Gossypium hirsutum LOC107889621 40S ribosomal protein S18

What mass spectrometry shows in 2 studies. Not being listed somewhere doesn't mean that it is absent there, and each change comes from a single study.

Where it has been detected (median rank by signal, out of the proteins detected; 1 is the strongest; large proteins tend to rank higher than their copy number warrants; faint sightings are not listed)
* pollen, uninucleate microspore stage: #53 of 4400 (1 study)
* anther: #49 of 3100 (1 study)
* pollen, binucleate microspore stage: #68 of 4500 (1 study)
* mature pollen: #76 of 4400 (1 study)
* leaf: #90 of 3000 (1 study)
* pollen: #220 of 810 (1 study)